Proteome of young control mouse cerebellum [1-272 of 5452]

Whole cerebellum was taken from control mice aged one or two months. They were the comparison animals in a study of mice with a conditional knockout of adaptor protein complex 2 (AP-2), which sorts cargo into clathrin-coated vesicles during endocytosis. Proteins were quantified by label-free data-independent acquisition mass spectrometry.

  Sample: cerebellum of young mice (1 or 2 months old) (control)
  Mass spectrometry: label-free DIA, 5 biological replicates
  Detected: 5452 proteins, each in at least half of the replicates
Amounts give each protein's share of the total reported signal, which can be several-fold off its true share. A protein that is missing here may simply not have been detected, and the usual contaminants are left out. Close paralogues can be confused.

gene	protein	amount (%)	found_in
Hist1h2af	Histone H2A type 1-F	6.6	5/5
Actb/Actg1	Actin, cytoplasmic 1	2.7	5/5
Atp1a1	Sodium/potassium-transporting ATPase subunit alpha-1	2.7	5/5
Eef1a2	Elongation factor 1-alpha 2	1.7	5/5
Atp5f1a	ATP synthase F(1) complex subunit alpha, mitochondrial	1.4	5/5
Atp5f1b	ATP synthase F(1) complex catalytic subunit beta, mitochondrial	1.3	5/5
Gapdh	Glyceraldehyde-3-phosphate dehydrogenase	0.98	5/5
Tuba1c	Tubulin alpha-1C chain	0.9	5/5
Fabp7	Fatty acid-binding protein, brain	0.78	5/5
Aldoc	Fructose-bisphosphate aldolase C	0.76	5/5
Dpysl2	Dihydropyrimidinase-related protein 2	0.75	5/5
Mbp	Myelin basic protein	0.73	5/5
Mdh1	Malate dehydrogenase, cytoplasmic	0.7	5/5
Prdx5	Peroxiredoxin-5, mitochondrial	0.68	5/5
Tubb4b	Tubulin beta-4B chain	0.64	5/5
Prdx2	Peroxiredoxin-2	0.54	5/5
H1-2	Histone H1.2	0.53	5/5
Tuba4a	Tubulin alpha-4A chain	0.53	5/5
Dnm1	Dynamin-1	0.52	5/5
Mdh2	Malate dehydrogenase, mitochondrial	0.5	5/5
H2bc7/H2bc3/H2bc12/…	Histone H2B type 1-F/J/L	0.5	5/5
H1-0	Histone H1.0	0.48	5/5
H4c1	Histone H4	0.46	5/5
Cox4i1	Cytochrome c oxidase subunit 4 isoform 1, mitochondrial	0.44	5/5
Pkm	Pyruvate kinase PKM	0.43	5/5
Atp1a3	Sodium/potassium-transporting ATPase subunit alpha-3	0.41	5/5
Slc25a4	ADP/ATP translocase 1	0.41	5/5
Macroh2a1	Core histone macro-H2A.1	0.4	5/5
Prdx1	Peroxiredoxin-1	0.37	5/5
Got1	Aspartate aminotransferase, cytoplasmic	0.37	5/5
Phyhipl	Phytanoyl-CoA hydroxylase-interacting protein-like	0.36	5/5
Rab3a	Ras-related protein Rab-3A	0.36	5/5
H1-5	Histone H1.5	0.36	5/5
Syp	Synaptophysin	0.35	5/5
Calb1	Calbindin	0.34	5/5
Pgam1	Phosphoglycerate mutase 1	0.33	5/5
Slc25a3	Solute carrier family 25 member 3	0.33	5/5
Ckb	Creatine kinase B-type	0.33	5/5
Tpi1	Triosephosphate isomerase	0.33	5/5
Gstm1	Glutathione S-transferase Mu 1	0.32	5/5
Uchl1	Ubiquitin carboxyl-terminal hydrolase isozyme L1	0.32	5/5
Hk1	Hexokinase-1	0.3	5/5
Gnao1	Guanine nucleotide-binding protein G(o) subunit alpha	0.29	5/5
Eno2	Gamma-enolase	0.29	5/5
Stxbp1	Syntaxin-binding protein 1	0.29	5/5
Hspa8	Heat shock cognate 71 kDa protein	0.29	5/5
Pgk1	Phosphoglycerate kinase 1	0.29	5/5
Plp1	Myelin proteolipid protein	0.28	5/5
Crmp1	Dihydropyrimidinase-related protein 1	0.28	5/5
Hspe1	10 kDa heat shock protein, mitochondrial	0.28	5/5
Ywhah	14-3-3 protein eta	0.27	5/5
Pebp1	Phosphatidylethanolamine-binding protein 1	0.26	5/5
Alb	Albumin	0.26	5/5
Mog	Myelin-oligodendrocyte glycoprotein	0.25	5/5
Ina	Alpha-internexin	0.25	5/5
Pcp4	Calmodulin regulator protein PCP4	0.25	5/5
Ywhag	14-3-3 protein gamma	0.24	5/5
H2az1/H2az2	Histone H2A.Z	0.22	5/5
Atp6v1a	V-type proton ATPase catalytic subunit A	0.22	5/5
Vdac1	Non-selective voltage-gated ion channel VDAC1	0.22	5/5
Ckm	Creatine kinase M-type	0.22	4/5
Pdha1	Pyruvate dehydrogenase E1 component subunit alpha, somatic form, mitochondrial	0.22	5/5
Aco2	Aconitate hydratase, mitochondrial	0.22	5/5
Nefl	Neurofilament light polypeptide	0.22	5/5
Cltc	Clathrin heavy chain 1	0.22	5/5
Hsp90ab1	Heat shock protein HSP 90-beta	0.22	5/5
Nsf	Vesicle-fusing ATPase	0.21	5/5
Atp2b2	Plasma membrane calcium-transporting ATPase 2	0.21	5/5
Got2	Aspartate aminotransferase, mitochondrial	0.21	5/5
Srsf3	Serine/arginine-rich splicing factor 3	0.2	5/5
Glud1	Glutamate dehydrogenase 1, mitochondrial	0.2	5/5
Atp5pb	ATP synthase peripheral stalk subunit b, mitochondrial	0.2	5/5
Ahcyl1	S-adenosylhomocysteine hydrolase-like protein 1	0.2	5/5
Lmnb1	Lamin-B1	0.2	5/5
Gpi	Glucose-6-phosphate isomerase	0.2	5/5
Atp5f1c	ATP synthase F(1) complex subunit gamma, mitochondrial	0.19	5/5
Itpr1	Inositol 1,4,5-trisphosphate-gated calcium channel ITPR1	0.19	5/5
Hsp90b1	Endoplasmin	0.19	5/5
Dnm3	Dynamin-3	0.19	5/5
Ca8	Carbonic anhydrase-related protein	0.19	5/5
Uqcrc1	Cytochrome b-c1 complex subunit 1, mitochondrial	0.18	5/5
Mtco2	Cytochrome c oxidase subunit 2	0.18	5/5
Uqcrq	Cytochrome b-c1 complex subunit 8	0.18	5/5
Ppia	Peptidyl-prolyl cis-trans isomerase A	0.18	5/5
Glul	Glutamine synthetase	0.17	5/5
Ppp2r1a	Serine/threonine-protein phosphatase 2A 65 kDa regulatory subunit A alpha isoform	0.17	5/5
Stx1b	Syntaxin-1B	0.17	5/5
Calb2	Calretinin	0.17	5/5
Gpd1	Glycerol-3-phosphate dehydrogenase [NAD(+)], cytoplasmic	0.16	5/5
Atp1a2	Sodium/potassium-transporting ATPase subunit alpha-2	0.16	5/5
Cox6c	Cytochrome c oxidase subunit 6C	0.16	5/5
Cs	Citrate synthase, mitochondrial	0.16	5/5
Srsf4	Serine/arginine-rich splicing factor 4	0.16	5/5
Atp1b1	Sodium/potassium-transporting ATPase subunit beta-1	0.16	5/5
Atp4a	Potassium-transporting ATPase alpha chain 1	0.16	5/5
Syn1	Synapsin-1	0.16	5/5
Syngr3	Synaptogyrin-3	0.16	5/5
Vdac2	Non-selective voltage-gated ion channel VDAC2	0.16	5/5
Ldhb	L-lactate dehydrogenase B chain	0.15	5/5
Arpc1a	Actin-related protein 2/3 complex subunit 1A	0.15	5/5
H3c1/H3c2	Histone H3.1	0.15	5/5
Syngr1	Synaptogyrin-1	0.15	5/5
Tkt	Transketolase	0.15	5/5
Bdh1	D-beta-hydroxybutyrate dehydrogenase, mitochondrial	0.15	5/5
Atp5po	ATP synthase peripheral stalk subunit OSCP, mitochondrial	0.15	5/5
Gdi2	Rab GDP dissociation inhibitor beta	0.15	5/5
Idh3a	Isocitrate dehydrogenase [NAD] subunit alpha, mitochondrial	0.15	5/5
Rab11b	Ras-related protein Rab-11B	0.14	5/5
Ncam1	Neural cell adhesion molecule 1	0.14	5/5
Hnrnpu	Heterogeneous nuclear ribonucleoprotein U	0.14	5/5
Pdhb	Pyruvate dehydrogenase E1 component subunit beta, mitochondrial	0.14	5/5
Eif4a1	Eukaryotic initiation factor 4A-I	0.14	5/5
Sncb	Beta-synuclein	0.14	5/5
Cnp	2',3'-cyclic-nucleotide 3'-phosphodiesterase	0.14	5/5
Gdi1	Rab GDP dissociation inhibitor alpha	0.14	5/5
Ran	GTP-binding nuclear protein Ran	0.14	5/5
Ckmt1	Creatine kinase U-type, mitochondrial	0.14	5/5
Sptan1	Spectrin alpha chain, non-erythrocytic 1	0.14	5/5
Oxct1	Succinyl-CoA:3-ketoacid coenzyme A transferase 1, mitochondrial	0.14	5/5
Slc25a5	ADP/ATP translocase 2	0.13	5/5
Cplx2	Complexin-2	0.13	5/5
Rps25	Small ribosomal subunit protein eS25	0.13	5/5
Cox5b	Cytochrome c oxidase subunit 5B, mitochondrial	0.13	5/5
Hsp90aa1	Heat shock protein HSP 90-alpha	0.13	5/5
Ywhaz	14-3-3 protein zeta/delta	0.13	5/5
Nefh	Neurofilament heavy polypeptide	0.13	5/5
Gnb1	Guanine nucleotide-binding protein G(I)/G(S)/G(T) subunit beta-1	0.13	5/5
Sdhb	Succinate dehydrogenase [ubiquinone] iron-sulfur subunit, mitochondrial	0.13	5/5
Cltb	Clathrin light chain B	0.13	5/5
Anp32a	Acidic leucine-rich nuclear phosphoprotein 32 family member A	0.13	5/5
Cox5a	Cytochrome c oxidase subunit 5A, mitochondrial	0.13	5/5
Nefm	Neurofilament medium polypeptide	0.12	5/5
Ndufs1	NADH-ubiquinone oxidoreductase 75 kDa subunit, mitochondrial	0.12	5/5
Dld	Dihydrolipoyl dehydrogenase, mitochondrial	0.12	5/5
Tubb4a	Tubulin beta-4A chain	0.12	5/5
Ube2v2	Ubiquitin-conjugating enzyme E2 variant 2	0.12	5/5
Ppib	Peptidyl-prolyl cis-trans isomerase B	0.12	5/5
Phyhip	Phytanoyl-CoA hydroxylase-interacting protein	0.12	5/5
Sucla2	Succinate--CoA ligase [ADP-forming] subunit beta, mitochondrial	0.12	5/5
Fh	Fumarate hydratase, mitochondrial	0.12	5/5
Atp2a2	Sarcoplasmic/endoplasmic reticulum calcium ATPase 2	0.12	5/5
Map1a	Microtubule-associated protein 1A	0.12	5/5
Rab1a	Ras-related protein Rab-1A	0.12	5/5
Wdr1	WD repeat-containing protein 1	0.11	5/5
Capza2	F-actin-capping protein subunit alpha-2	0.11	5/5
Sh3gl2	Endophilin-A1	0.11	5/5
Calr	Calreticulin	0.11	5/5
Atp6v0d1	V-type proton ATPase subunit d 1	0.11	5/5
Park7	Parkinson disease protein 7 homolog	0.11	5/5
Hnrnpa2b1	Heterogeneous nuclear ribonucleoproteins A2/B1	0.11	5/5
Eef1b	Elongation factor 1-beta	0.11	5/5
Hnrnpk	Heterogeneous nuclear ribonucleoprotein K	0.11	5/5
Cfl1	Cofilin-1	0.11	5/5
Atp5pd	ATP synthase peripheral stalk subunit d, mitochondrial	0.11	5/5
Pfn2	Profilin-2	0.11	5/5
Ywhaq	14-3-3 protein theta	0.11	5/5
Dbi	Acyl-CoA-binding protein	0.11	5/5
Slc1a2	Excitatory amino acid transporter 2	0.11	5/5
Homer3	Homer protein homolog 3	0.11	5/5
Ywhae	14-3-3 protein epsilon	0.11	5/5
Snap25	Synaptosomal-associated protein 25	0.1	5/5
Cycs	Cytochrome c, somatic	0.1	5/5
Dpysl3	Dihydropyrimidinase-related protein 3	0.1	5/5
Ap2s1	AP-2 complex subunit sigma	0.1	5/5
Sfpq	Splicing factor, proline- and glutamine-rich	0.1	5/5
Rac1	Ras-related C3 botulinum toxin substrate 1	0.1	5/5
Syt2	Synaptotagmin-2	0.099	5/5
Gstp1	Glutathione S-transferase P 1	0.099	5/5
Atp6v0a1	V-type proton ATPase 116 kDa subunit a 1	0.098	5/5
Ppp3ca	Protein phosphatase 3 catalytic subunit alpha	0.098	5/5
Abat	4-aminobutyrate aminotransferase, mitochondrial	0.098	5/5
Aldh1l1	Cytosolic 10-formyltetrahydrofolate dehydrogenase	0.098	5/5
Atp6v1h	V-type proton ATPase subunit H	0.098	5/5
Sfxn5	Sideroflexin-5	0.098	5/5
Map6	Microtubule-associated protein 6	0.098	5/5
Dhx9	ATP-dependent RNA helicase A	0.096	5/5
Rap1b	Ras-related protein Rap-1b	0.096	5/5
Ndufc2	NADH dehydrogenase [ubiquinone] 1 subunit C2	0.096	5/5
Dpysl4	Dihydropyrimidinase-related protein 4	0.095	5/5
Ndufa13	NADH dehydrogenase [ubiquinone] 1 alpha subcomplex subunit 13	0.095	5/5
Prdx3	Thioredoxin-dependent peroxide reductase, mitochondrial	0.093	5/5
Gnb2	Guanine nucleotide-binding protein G(I)/G(S)/G(T) subunit beta-2	0.093	5/5
Rpsa	Small ribosomal subunit protein uS2	0.092	5/5
Thy1	Thy-1 membrane glycoprotein	0.092	5/5
Slc3a2	Amino acid transporter heavy chain SLC3A2	0.092	5/5
Bcas1	Breast carcinoma-amplified sequence 1 homolog	0.091	5/5
Prkcg	Protein kinase C gamma type	0.091	5/5
Dnm1l	Dynamin-1-like protein	0.091	5/5
Ndufv1	NADH dehydrogenase [ubiquinone] flavoprotein 1, mitochondrial	0.091	5/5
Glo1	Lactoylglutathione lyase	0.09	5/5
Ndufs3	NADH dehydrogenase [ubiquinone] iron-sulfur protein 3, mitochondrial	0.09	5/5
Aldoa	Fructose-bisphosphate aldolase A	0.09	5/5
Sptbn1	Spectrin beta chain, non-erythrocytic 1	0.09	5/5
Ldha	L-lactate dehydrogenase A chain	0.089	5/5
Atp5f1d	ATP synthase F(1) complex subunit delta, mitochondrial	0.089	5/5
Uqcrb	Cytochrome b-c1 complex subunit 7	0.089	5/5
Ndufa4	Cytochrome c oxidase subunit NDUFA4	0.089	5/5
Cyfip1	Cytoplasmic FMR1-interacting protein 1	0.087	5/5
Pdia3	Protein disulfide-isomerase A3	0.087	5/5
Ap2b1	AP-2 complex subunit beta	0.087	5/5
Vamp2	Vesicle-associated membrane protein 2	0.086	5/5
Cyc1	Cytochrome c1, heme protein, mitochondrial	0.086	5/5
Nptn	Neuroplastin	0.085	5/5
Atp5me	ATP synthase F(0) complex subunit e, mitochondrial	0.085	5/5
H1-4	Histone H1.4	0.084	5/5
Syn2	Synapsin-2	0.084	5/5
Hras	GTPase HRas	0.084	5/5
Atp2b1	Plasma membrane calcium-transporting ATPase 1	0.082	5/5
Uba1	Ubiquitin-like modifier-activating enzyme 1	0.082	5/5
Uqcrc2	Cytochrome b-c1 complex subunit 2, mitochondrial	0.081	5/5
Cndp2	Cytosolic non-specific dipeptidase	0.081	5/5
Pfn1	Profilin-1	0.081	5/5
Atp5if1	ATPase inhibitor, mitochondrial	0.081	5/5
Rps9	Small ribosomal subunit protein uS4	0.081	5/5
Auh	Methylglutaconyl-CoA hydratase, mitochondrial	0.08	5/5
Qdpr	Dihydropteridine reductase	0.08	5/5
Arpc3	Actin-related protein 2/3 complex subunit 3	0.08	5/5
Dync1h1	Cytoplasmic dynein 1 heavy chain 1	0.079	5/5
Rhoa	Transforming protein RhoA	0.078	5/5
Lin7a	Protein lin-7 homolog A	0.077	5/5
Atp1b2	Sodium/potassium-transporting ATPase subunit beta-2	0.077	5/5
Cox7a2	Cytochrome c oxidase subunit 7A2, mitochondrial	0.077	5/5
Gfap	Glial fibrillary acidic protein	0.076	5/5
Vdac3	Non-selective voltage-gated ion channel VDAC3	0.075	5/5
Arpc4	Actin-related protein 2/3 complex subunit 4	0.075	5/5
Tubb2b	Tubulin beta-2B chain	0.074	5/5
Slc12a5	Solute carrier family 12 member 5	0.074	5/5
Acadl	Long-chain specific acyl-CoA dehydrogenase, mitochondrial	0.074	5/5
Rpl6	Large ribosomal subunit protein eL6	0.073	5/5
Erp29	Endoplasmic reticulum resident protein 29	0.073	5/5
Septin3	Neuronal-specific septin-3	0.073	5/5
Atp6v1b2	V-type proton ATPase subunit B, brain isoform	0.073	5/5
Slc17a7	Vesicular glutamate transporter 1	0.073	5/5
Prkaca	cAMP-dependent protein kinase catalytic subunit alpha	0.073	5/5
Hbb-b1	Hemoglobin subunit beta-1	0.072	5/5
Mag	Myelin-associated glycoprotein	0.072	5/5
Pgp	Glycerol-3-phosphate phosphatase	0.072	5/5
Etfa	Electron transfer flavoprotein subunit alpha, mitochondrial	0.072	5/5
Rpl27a	Large ribosomal subunit protein uL15	0.071	5/5
Tufm	Elongation factor Tu, mitochondrial	0.071	5/5
Ap2m1	AP-2 complex subunit mu	0.071	5/5
Phgdh	D-3-phosphoglycerate dehydrogenase	0.07	5/5
Ddx5	Probable ATP-dependent RNA helicase DDX5	0.07	5/5
Dctn2	Dynactin subunit 2	0.07	5/5
Rps21	Small ribosomal subunit protein eS21	0.07	5/5
Cox6b1	Cytochrome c oxidase subunit 6B1	0.07	5/5
Snap91	Clathrin coat assembly protein AP180	0.069	5/5
Add1	Alpha-adducin	0.069	5/5
Vim	Vimentin	0.069	5/5
Pacsin1	Protein kinase C and casein kinase substrate in neurons protein 1	0.069	5/5
Tubb5	Tubulin beta-5 chain	0.069	5/5
Gls	Glutaminase kidney isoform, mitochondrial	0.068	5/5
Septin11	Septin-11	0.068	5/5
Srsf1	Serine/arginine-rich splicing factor 1	0.067	5/5
Uqcrh	Cytochrome b-c1 complex subunit 6, mitochondrial	0.067	5/5
Ctsd	Cathepsin D	0.067	5/5
Sri	Sorcin	0.066	5/5
Sfxn3	Sideroflexin-3	0.066	5/5
Apoe	Apolipoprotein E	0.066	5/5
Cotl1	Coactosin-like protein	0.066	5/5
Eno1	Alpha-enolase	0.066	5/5
Acot7	Cytosolic acyl coenzyme A thioester hydrolase	0.065	5/5
Hspa5	Endoplasmic reticulum chaperone BiP	0.065	5/5
Rps13	Small ribosomal subunit protein uS15	0.065	5/5
Rpl7	Large ribosomal subunit protein uL30	0.065	5/5
Ndufb8	NADH dehydrogenase [ubiquinone] 1 beta subcomplex subunit 8, mitochondrial	0.065	5/5
Pc	Pyruvate carboxylase, mitochondrial	0.064	5/5
Pfkm	ATP-dependent 6-phosphofructokinase, muscle type	0.064	5/5
Tagln3	Transgelin-3	0.064	5/5
Rpl10a	Large ribosomal subunit protein uL1	0.064	5/5
Hspd1	60 kDa heat shock protein, mitochondrial	0.064	5/5
Eef1d	Elongation factor 1-delta	0.063	5/5

Alongside histones, actin, the Na+/K+-ATPase and glycolytic and mitochondrial enzymes, the list carries clear cerebellar signatures: calbindin, a Purkinje cell marker, and aldolase C, which is strongly expressed in Purkinje cells and astrocytes. The glial brain fatty acid-binding protein and the myelin proteins MBP and PLP1 are also present.